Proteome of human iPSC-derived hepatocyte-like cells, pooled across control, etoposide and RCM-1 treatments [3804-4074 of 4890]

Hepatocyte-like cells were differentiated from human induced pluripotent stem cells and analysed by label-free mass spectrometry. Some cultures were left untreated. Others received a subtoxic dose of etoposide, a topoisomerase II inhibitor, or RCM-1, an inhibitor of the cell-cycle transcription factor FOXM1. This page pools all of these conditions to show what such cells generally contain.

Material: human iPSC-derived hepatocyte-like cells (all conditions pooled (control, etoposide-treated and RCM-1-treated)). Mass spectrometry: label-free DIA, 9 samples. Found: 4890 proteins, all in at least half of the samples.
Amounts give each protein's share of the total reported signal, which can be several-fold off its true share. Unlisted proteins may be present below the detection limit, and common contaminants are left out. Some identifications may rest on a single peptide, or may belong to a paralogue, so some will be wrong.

symbol,protein_id,name,amount (ppm),seen_in
TGFB1I1,O43294,Transforming growth factor beta-1-induced transcript 1 protein,9.9,9/9
SNX30,Q5VWJ9,Sorting nexin-30,9.9,9/9
TMEM70,Q9BUB7,"Transmembrane protein 70, mitochondrial",9.9,7/9
PIP5K1C,O60331,Phosphatidylinositol 4-phosphate 5-kinase type-1 gamma,9.9,8/9
GTPBP1,O00178,GTP-binding protein 1,9.8,9/9
PTPN12,Q05209,Tyrosine-protein phosphatase non-receptor type 12,9.8,9/9
SMNDC1,O75940,Survival of motor neuron-related-splicing factor 30,9.8,9/9
PRORP,O15091,Mitochondrial ribonuclease P catalytic subunit,9.8,9/9
CTDNEP1,O95476,CTD nuclear envelope phosphatase 1,9.8,8/9
SLC46A1,Q96NT5,Proton-coupled folate transporter,9.8,8/9
PPP3R1,P63098,Calcineurin subunit B type 1,9.8,8/9
PAK4,O96013,Serine/threonine-protein kinase PAK 4,9.8,8/9
PDK3,Q15120,"[Pyruvate dehydrogenase (acetyl-transferring)] kinase isozyme 3, mitochondrial",9.8,9/9
HERC2,O95714,E3 ubiquitin-protein ligase HERC2,9.8,8/9
DDX50,Q9BQ39,ATP-dependent RNA helicase DDX50,9.8,9/9
SUGP2,Q8IX01,SURP and G-patch domain-containing protein 2,9.7,9/9
HIKESHI,Q53FT3,Protein Hikeshi,9.7,9/9
ASAP2,O43150,"Arf-GAP with SH3 domain, ANK repeat and PH domain-containing protein 2",9.7,9/9
VIPAS39,Q9H9C1,Spermatogenesis-defective protein 39 homolog,9.7,9/9
SERPINA7,P05543,Thyroxine-binding globulin,9.7,9/9
PUDP,Q08623,Pseudouridine-5'-phosphatase,9.7,9/9
NDUFA7,O95182,NADH dehydrogenase [ubiquinone] 1 alpha subcomplex subunit 7,9.7,9/9
RNF20,Q5VTR2,E3 ubiquitin-protein ligase BRE1A,9.6,9/9
HEATR5B,Q9P2D3,HEAT repeat-containing protein 5B,9.6,9/9
AIG1,Q9NVV5,Androgen-induced gene 1 protein,9.6,9/9
KIAA0319L,Q8IZA0,Dyslexia-associated protein KIAA0319-like protein,9.6,9/9
IFIT5,Q13325,Interferon-induced protein with tetratricopeptide repeats 5,9.6,9/9
COMTD1,Q86VU5,Catechol O-methyltransferase domain-containing protein 1,9.6,9/9
WDR6,Q9NNW5,tRNA (34-2'-O)-methyltransferase regulator WDR6,9.6,8/9
TMEM147,Q9BVK8,BOS complex subunit TMEM147,9.6,6/9
LRRC32,Q14392,Transforming growth factor beta activator LRRC32,9.6,9/9
DPP9,Q86TI2,Dipeptidyl peptidase 9,9.5,9/9
TM4SF1,P30408,Transmembrane 4 L6 family member 1,9.5,9/9
PCDHGB1,Q9Y5G3,Protocadherin gamma-B1,9.5,9/9
RIOX1,Q9H6W3,Ribosomal oxygenase 1,9.5,9/9
EMILIN2,Q9BXX0,EMILIN-2,9.5,7/9
HLA-DQA1,P01909,"HLA class II histocompatibility antigen, DQ alpha 1 chain",9.5,6/9
VPS51,Q9UID3,Vacuolar protein sorting-associated protein 51 homolog,9.5,9/9
RBM28,Q9NW13,RNA-binding protein 28,9.5,9/9
TBC1D17,Q9HA65,TBC1 domain family member 17,9.5,7/9
AAMDC,Q9H7C9,Mth938 domain-containing protein,9.5,7/9
CDC23,Q9UJX2,Cell division cycle protein 23 homolog,9.4,9/9
TRIM3,O75382,Tripartite motif-containing protein 3,9.4,8/9
CADM4,Q8NFZ8,Cell adhesion molecule 4,9.4,9/9
SCFD2,Q8WU76,Sec1 family domain-containing protein 2,9.4,9/9
NUDT14,O95848,Uridine diphosphate glucose pyrophosphatase NUDT14,9.4,8/9
UPP1,Q16831,Uridine phosphorylase 1,9.4,7/9
XPO4,Q9C0E2,Exportin-4,9.4,9/9
CSTF1,Q05048,Cleavage stimulation factor subunit 1,9.4,5/9
PHKA2,P46019,"Phosphorylase b kinase regulatory subunit alpha, liver isoform",9.3,9/9
TBC1D10B,Q4KMP7,TBC1 domain family member 10B,9.3,9/9
DCAF4L2,Q8NA75,DDB1- and CUL4-associated factor 4-like protein 2,9.3,8/9
ANKZF1,Q9H8Y5,tRNA endonuclease ANKZF1,9.3,9/9
ACP3,P15309,Prostatic acid phosphatase,9.3,9/9
PCSK6,P29122,Proprotein convertase subtilisin/kexin type 6,9.3,7/9
P4HTM,Q9NXG6,Transmembrane prolyl 4-hydroxylase,9.3,7/9
NIBAN1,Q9BZQ8,Protein Niban 1,9.3,9/9
RABGGTA,Q92696,Geranylgeranyl transferase type-2 subunit alpha,9.3,9/9
TRADD,Q15628,Tumor necrosis factor receptor type 1-associated DEATH domain protein,9.3,9/9
CORO1A,P31146,Coronin-1A,9.2,5/9
SLAIN2,Q9P270,SLAIN motif-containing protein 2,9.2,9/9
TMEM88,Q6PEY1,Transmembrane protein 88,9.2,9/9
BLOC1S1,P78537,Biogenesis of lysosome-related organelles complex 1 subunit 1,9.2,5/9
INPP1,P49441,Inositol polyphosphate 1-phosphatase,9.2,6/9
RBM10,P98175,RNA-binding protein 10,9.2,8/9
HCN2,Q9UL51,Potassium/sodium hyperpolarization-activated cyclic nucleotide-gated channel 2,9.2,7/9
USP22,Q9UPT9,Ubiquitin carboxyl-terminal hydrolase 22,9.2,6/9
RABEP1,Q15276,Rab GTPase-binding effector protein 1,9.2,6/9
SPECC1,Q5M775,Cytospin-B,9.1,5/9
TRDV1,A0A1B0GX56,T cell receptor delta variable 1,9.1,9/9
AEN,Q8WTP8,Apoptosis-enhancing nuclease,9.1,6/9
TMEM72,A0PK05,Transmembrane protein 72,9.1,9/9
QNG1,Q5T6V5,Queuosine 5'-phosphate N-glycosylase/hydrolase,9.1,8/9
APAF1,O14727,Apoptotic protease-activating factor 1,9.1,9/9
C17orf75,Q9HAS0,Protein Njmu-R1,9.1,9/9
WASH3P/WASH2P,C4AMC7,Putative WAS protein family homolog 3,9.1,6/9
ITPKA,P23677,Inositol-trisphosphate 3-kinase A,9.1,7/9
PFDN5,Q99471,Prefoldin subunit 5,9.1,9/9
RPL36AL,Q969Q0,Ribosomal protein eL42-like,9.1,9/9
IGSF8,Q969P0,Immunoglobulin superfamily member 8,9.1,6/9
YOD1,Q5VVQ6,Ubiquitin thioesterase OTU1,9.1,9/9
RIGI,O95786,Antiviral innate immune response receptor RIG-I,9.1,9/9
CCDC80,Q76M96,Coiled-coil domain-containing protein 80,9,9/9
NF2,P35240,Merlin,9,8/9
CLIP2,Q9UDT6,CAP-Gly domain-containing linker protein 2,9,9/9
APH1B,Q8WW43,Gamma-secretase subunit APH-1B,9,6/9
GNG5,P63218,Guanine nucleotide-binding protein G(I)/G(S)/G(O) subunit gamma-5,9,9/9
SNAP29,O95721,Synaptosomal-associated protein 29,9,9/9
B3GALT6,Q96L58,"Beta-1,3-galactosyltransferase 6",9,9/9
WDR75,Q8IWA0,WD repeat-containing protein 75,9,6/9
MICU1,Q9BPX6,"Calcium uptake protein 1, mitochondrial",9,9/9
STRIP1,Q5VSL9,Striatin-interacting protein 1,9,9/9
GRIP2,Q9C0E4,Glutamate receptor-interacting protein 2,9,5/9
SLC35D1,Q9NTN3,Nucleotide sugar transporter SLC35D1,9,7/9
NFKB1,P19838,Nuclear factor NF-kappa-B p105 subunit,9,8/9
WASH6P,Q9NQA3,WAS protein family homolog 6,9,9/9
ARHGAP8,P85298,Rho GTPase-activating protein 8,8.9,7/9
CLGN,O14967,Calmegin,8.9,9/9
YTHDF1,Q9BYJ9,YTH domain-containing family protein 1,8.9,8/9
FTO,Q9C0B1,Alpha-ketoglutarate-dependent dioxygenase FTO,8.9,9/9
KIAA1671,Q9BY89,Uncharacterized protein KIAA1671,8.9,7/9
FAHD2A,Q96GK7,"Oxaloacetate tautomerase FAHD2A, mitochondrial",8.9,9/9
PIP5K1A,Q99755,Phosphatidylinositol 4-phosphate 5-kinase type-1 alpha,8.9,5/9
GRWD1,Q9BQ67,Glutamate-rich WD repeat-containing protein 1,8.9,9/9
TCP11L1,Q9NUJ3,T-complex protein 11-like protein 1,8.9,9/9
CPSF2,Q9P2I0,Cleavage and polyadenylation specificity factor subunit 2,8.9,9/9
CYP2W1,Q8TAV3,Cytochrome P450 2W1,8.9,9/9
ME3,Q16798,"NADP-dependent malic enzyme, mitochondrial",8.9,9/9
COQ8B,Q96D53,"Atypical kinase COQ8B, mitochondrial",8.9,7/9
MSH2,P43246,DNA mismatch repair protein Msh2,8.9,9/9
PTGS1,P23219,Prostaglandin G/H synthase 1,8.9,9/9
BLOC1S6,Q9UL45,Biogenesis of lysosome-related organelles complex 1 subunit 6,8.9,9/9
ASB14,A6NK59,Ankyrin repeat and SOCS box protein 14,8.8,9/9
PAK6-AS1,Q8N910,Putative uncharacterized protein PAK6-AS1,8.8,8/9
UBE2O,Q9C0C9,(E3-independent) E2 ubiquitin-conjugating enzyme,8.8,9/9
DAAM1,Q9Y4D1,Disheveled-associated activator of morphogenesis 1,8.8,7/9
UBXN6,Q9BZV1,UBX domain-containing protein 6,8.8,9/9
THUMPD3,Q9BV44,tRNA (guanine(6)-N(2))-methyltransferase THUMP3,8.8,8/9
LONRF3,Q496Y0,LON peptidase N-terminal domain and RING finger protein 3,8.8,9/9
PRKAB1,Q9Y478,5'-AMP-activated protein kinase subunit beta-1,8.8,6/9
ZNF257,Q9Y2Q1,Zinc finger protein 257,8.8,5/9
HSP90AA4P,Q58FG1,Putative heat shock protein HSP 90-alpha A4,8.8,6/9
TFCP2,Q12800,Alpha-globin transcription factor CP2,8.8,7/9
FHOD1,Q9Y613,FH1/FH2 domain-containing protein 1,8.7,7/9
MAP7,Q14244,Ensconsin,8.7,5/9
NOP9,Q86U38,Nucleolar protein 9,8.7,9/9
NUP214,P35658,Nuclear pore complex protein Nup214,8.7,9/9
BCORP1,Q8N888,Putative BCoR-like protein 2,8.7,5/9
FAM118B,Q9BPY3,Protein FAM118B,8.7,8/9
TOM1L2,Q6ZVM7,TOM1-like protein 2,8.7,9/9
DICER1,Q9UPY3,Endoribonuclease Dicer,8.7,9/9
TKFC,Q3LXA3,Triokinase/FMN cyclase,8.7,9/9
MXRA8,Q9BRK3,Matrix remodeling-associated protein 8,8.7,7/9
CGNL1,Q0VF96,Cingulin-like protein 1,8.7,8/9
EXTL2,Q9UBQ6,Exostosin-like 2,8.6,5/9
EFL1,Q7Z2Z2,Elongation factor-like GTPase 1,8.6,9/9
PPIE,Q9UNP9,Peptidyl-prolyl cis-trans isomerase E,8.6,9/9
PPFIA1,Q13136,Liprin-alpha-1,8.6,9/9
NSA2,O95478,Ribosome biogenesis protein NSA2 homolog,8.6,8/9
RAMP1,O60894,Receptor activity-modifying protein 1,8.6,6/9
POLR2D,O15514,DNA-directed RNA polymerase II subunit RPB4,8.6,7/9
HSBP1,O75506,Heat shock factor-binding protein 1,8.6,5/9
RDH10,Q8IZV5,Retinol dehydrogenase 10,8.5,5/9
TRRAP,Q9Y4A5,Transformation/transcription domain-associated protein,8.5,5/9
DENND2B,P78524,DENN domain-containing protein 2B,8.5,7/9
NISCH,Q9Y2I1,Nischarin,8.5,5/9
GTF2F2,P13984,General transcription factor IIF subunit 2,8.5,9/9
GPHN,Q9NQX3,Gephyrin,8.5,5/9
SEMA4C,Q9C0C4,Semaphorin-4C,8.5,6/9
INTS9,Q9NV88,Integrator complex subunit 9,8.5,9/9
MRPS18A,Q9NVS2,Large ribosomal subunit protein mL66,8.5,7/9
C5,P01031,Complement C5,8.5,5/9
SNCA,P37840,Alpha-synuclein,8.5,9/9
ZC3H7B,Q9UGR2,Zinc finger CCCH domain-containing protein 7B,8.5,6/9
NOL7,Q9UMY1,U3 small nucleolar RNA-associated protein NOL7,8.5,7/9
TTC7A,Q9ULT0,Tetratricopeptide repeat protein 7A,8.4,9/9
DNAJC25,Q9H1X3,DnaJ homolog subfamily C member 25,8.4,9/9
RCL1,Q9Y2P8,RNA 3'-terminal phosphate cyclase-like protein,8.4,6/9
CRNKL1,Q9BZJ0,Crooked neck-like protein 1,8.4,8/9
SPINK1,P00995,Serine protease inhibitor Kazal-type 1,8.4,9/9
RAPH1,Q70E73,Ras-associated and pleckstrin homology domains-containing protein 1,8.4,7/9
GID8,Q9NWU2,Glucose-induced degradation protein 8 homolog,8.4,9/9
WDR44,Q5JSH3,WD repeat-containing protein 44,8.4,9/9
ATG16L1,Q676U5,Autophagy-related protein 16-1,8.4,7/9
FYCO1,Q9BQS8,FYVE and coiled-coil domain-containing protein 1,8.3,9/9
PAM,P19021,Peptidyl-glycine alpha-amidating monooxygenase,8.3,9/9
LAD1,O00515,Ladinin-1,8.3,9/9
TUBD1,Q9UJT1,Tubulin delta chain,8.3,8/9
TRPT1,Q86TN4,tRNA 2'-phosphotransferase 1,8.3,6/9
GLP2R,O95838,Glucagon-like peptide 2 receptor,8.3,5/9
MALT1,Q9UDY8,Mucosa-associated lymphoid tissue lymphoma translocation protein 1,8.3,9/9
SERPINB7,O75635,Serpin B7,8.3,9/9
SLC2A13,Q96QE2,Proton myo-inositol cotransporter,8.3,7/9
AARS2,Q5JTZ9,"Alanine--tRNA ligase, mitochondrial",8.2,9/9
RPAP3,Q9H6T3,RNA polymerase II-associated protein 3,8.2,8/9
PDCD1,Q15116,Programmed cell death protein 1,8.2,5/9
SLC4A1AP,Q9BWU0,Kanadaptin,8.2,9/9
FRG2C,A6NGY1,Protein FRG2-like-2,8.2,6/9
CA5B,Q9Y2D0,"Carbonic anhydrase 5B, mitochondrial",8.2,5/9
BLOC1S5,Q8TDH9,Biogenesis of lysosome-related organelles complex 1 subunit 5,8.2,7/9
LPAR2,Q9HBW0,Lysophosphatidic acid receptor 2,8.2,9/9
RPUSD1,Q9UJJ7,RNA pseudouridylate synthase domain-containing protein 1,8.2,6/9
ZBTB8OS,Q8IWT0,Protein archease,8.2,7/9
EPS8L3,Q8TE67,Epidermal growth factor receptor kinase substrate 8-like protein 3,8.1,9/9
IFI30,P13284,Gamma-interferon-inducible lysosomal thiol reductase,8.1,8/9
MRPL33,O75394,Large ribosomal subunit protein bL33m,8.1,6/9
ABCC10,Q5T3U5,ATP-binding cassette sub-family C member 10,8.1,9/9
GALNT5,Q7Z7M9,Polypeptide N-acetylgalactosaminyltransferase 5,8.1,7/9
TUBGCP2,Q9BSJ2,Gamma-tubulin complex component 2,8.1,9/9
YIPF1,Q9Y548,Protein YIPF1,8.1,9/9
PSIP1,O75475,PC4 and SFRS1-interacting protein,8.1,9/9
TBK1,Q9UHD2,Serine/threonine-protein kinase TBK1,8.1,9/9
NHSL3,Q9P206,NHS-like protein 3,8.1,9/9
SELENBP1,Q13228,Methanethiol oxidase,8,9/9
QRICH1,Q2TAL8,Transcriptional regulator QRICH1,8,8/9
NADSYN1,Q6IA69,Glutamine-dependent NAD(+) synthetase,8,9/9
VPS52,Q8N1B4,Vacuolar protein sorting-associated protein 52 homolog,8,9/9
PRPF38B,Q5VTL8,Pre-mRNA-splicing factor 38B,8,6/9
SCOC,Q9UIL1,Short coiled-coil protein,8,5/9
MARK3,P27448,MAP/microtubule affinity-regulating kinase 3,8,8/9
FOCAD,Q5VW36,Focadhesin,8,8/9
GOLM2,Q6P4E1,Protein GOLM2,8,8/9
AKAP9,Q99996,A-kinase anchor protein 9,7.9,8/9
CNOT10,Q9H9A5,CCR4-NOT transcription complex subunit 10,7.9,9/9
ENTPD3,O75355,Ectonucleoside triphosphate diphosphohydrolase 3,7.9,6/9
TM4SF18,Q96CE8,Transmembrane 4 L6 family member 18,7.9,9/9
ALDH4A1,P30038,"Delta-1-pyrroline-5-carboxylate dehydrogenase, mitochondrial",7.9,9/9
SART1,O43290,U4/U6.U5 tri-snRNP-associated protein 1,7.9,9/9
HELZ2,Q9BYK8,3'-5' exoribonuclease HELZ2,7.9,8/9
CES1,P23141,Liver carboxylesterase 1,7.9,6/9
GSK3B,P49841,Glycogen synthase kinase-3 beta,7.9,9/9
UNC93A,Q86WB7,Protein unc-93 homolog A,7.9,8/9
DYSF,O75923,Dysferlin,7.9,8/9
VPS39,Q96JC1,Vam6/Vps39-like protein,7.9,9/9
PGGT1B,P53609,Geranylgeranyl transferase type-1 subunit beta,7.9,9/9
RAB22A,Q9UL26,Ras-related protein Rab-22A,7.9,8/9
CWC22,Q9HCG8,Pre-mRNA-splicing factor CWC22 homolog,7.8,9/9
MRPL16,Q9NX20,Large ribosomal subunit protein uL16m,7.8,5/9
TAOK1,Q7L7X3,Serine/threonine-protein kinase TAO1,7.8,9/9
SPAG16,Q8N0X2,Sperm-associated antigen 16 protein,7.8,6/9
PLD2,O14939,Phospholipase D2,7.8,9/9
MUC1,P15941,Mucin-1,7.8,7/9
GAN,Q9H2C0,Gigaxonin,7.8,7/9
AIP,O00170,AH receptor-interacting protein,7.8,9/9
SIRT5,Q9NXA8,"NAD-dependent protein deacylase sirtuin-5, mitochondrial",7.8,7/9
CSF1,P09603,Macrophage colony-stimulating factor 1,7.8,9/9
SUPT4H1,P63272,Transcription elongation factor SPT4,7.8,6/9
CSTF2,P33240,Cleavage stimulation factor subunit 2,7.8,9/9
EARS2,Q5JPH6,"Nondiscriminating glutamyl-tRNA synthetase EARS2, mitochondrial",7.8,9/9
GABARAPL1,Q9H0R8,Gamma-aminobutyric acid receptor-associated protein-like 1,7.7,9/9
NINJ1,Q92982,Ninjurin-1,7.7,9/9
EMILIN1,Q9Y6C2,EMILIN-1,7.7,8/9
DNAJC2,Q99543,DnaJ homolog subfamily C member 2,7.7,8/9
ARHGEF6,Q15052,Rho guanine nucleotide exchange factor 6,7.7,5/9
PTPRF,P10586,Receptor-type tyrosine-protein phosphatase F,7.7,9/9
CCR9,P51686,C-C chemokine receptor type 9,7.7,6/9
FMO5,P49326,Flavin-containing monooxygenase 5,7.7,6/9
SEPTIN6,Q14141,Septin-6,7.6,9/9
SLC66A3,Q8N755,Solute carrier family 66 member 3,7.6,8/9
CDK9,P50750,Cyclin-dependent kinase 9,7.6,7/9
SLC16A7,O60669,Monocarboxylate transporter 2,7.6,8/9
HEXIM1,O94992,Protein HEXIM1,7.6,9/9
EXOSC10,Q01780,Exosome complex component 10,7.6,9/9
MRPL50,Q8N5N7,Large ribosomal subunit protein mL50,7.6,9/9
ADAM17,P78536,Disintegrin and metalloproteinase domain-containing protein 17,7.6,9/9
HAX1,O00165,HCLS1-associated protein X-1,7.6,9/9
VPS37A,Q8NEZ2,Vacuolar protein sorting-associated protein 37A,7.6,9/9
PIGG,Q5H8A4,"GPI ethanolamine phosphate transferase 2, catalytic subunit",7.6,9/9
DNMT3A,Q9Y6K1,DNA (cytosine-5)-methyltransferase 3A,7.6,9/9
GRP,P07492,Gastrin-releasing peptide,7.5,7/9
ZNF622,Q969S3,Cytoplasmic 60S subunit biogenesis factor ZNF622,7.5,9/9
SYNPO,Q8N3V7,Synaptopodin,7.5,8/9
APOL2,Q9BQE5,Apolipoprotein L2,7.5,9/9
MCM3,P25205,DNA replication licensing factor MCM3,7.5,7/9
EGFL6,Q8IUX8,Epidermal growth factor-like protein 6,7.5,7/9
SNAPIN,O95295,SNARE-associated protein Snapin,7.5,8/9
NOC4L,Q9BVI4,Nucleolar complex protein 4 homolog,7.5,9/9
PLEK2,Q9NYT0,Pleckstrin-2,7.5,9/9
MECR,Q9BV79,"Enoyl-[acyl-carrier-protein] reductase, mitochondrial",7.5,8/9
CHERP,Q8IWX8,Calcium homeostasis endoplasmic reticulum protein,7.5,9/9
ADGRL2,O95490,Adhesion G protein-coupled receptor L2,7.5,8/9
SIN3A,Q96ST3,Paired amphipathic helix protein Sin3a,7.5,9/9
RILPL1,Q5EBL4,RILP-like protein 1,7.4,8/9
PCDH7,O60245,Protocadherin-7,7.4,5/9
APPL2,Q8NEU8,DCC-interacting protein 13-beta,7.4,9/9
PPP1R8,Q12972,Nuclear inhibitor of protein phosphatase 1,7.4,7/9
JPT1,Q9UK76,Jupiter microtubule associated homolog 1,7.4,9/9
HIP1,O00291,Huntingtin-interacting protein 1,7.4,5/9
DHTKD1,Q96HY7,2-oxoadipate dehydrogenase complex component E1,7.4,8/9
UBE2G2,P60604,Ubiquitin-conjugating enzyme E2 G2,7.4,9/9
RALGAPB,Q86X10,Ral GTPase-activating protein subunit beta,7.4,9/9